Title: heterogeneous nuclear ribonucleoprotein R isoform X2 (XP_020951173.1), Sus scrofa

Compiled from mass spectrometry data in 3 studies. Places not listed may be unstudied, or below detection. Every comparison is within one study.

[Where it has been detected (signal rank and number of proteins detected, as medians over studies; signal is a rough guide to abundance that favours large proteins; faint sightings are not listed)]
• skeletal muscle (thigh)  rank 520 of 1700 (1 study)
• skeletal muscle (upper arm)  rank 520 of 1600 (1 study)
• heart  rank 590 of 1700 (1 study)
• muscle satellite cells  rank 770 of 2700 (1 study)
• skeletal muscle  rank 830 of 1800 (2 studies, 780 to 880)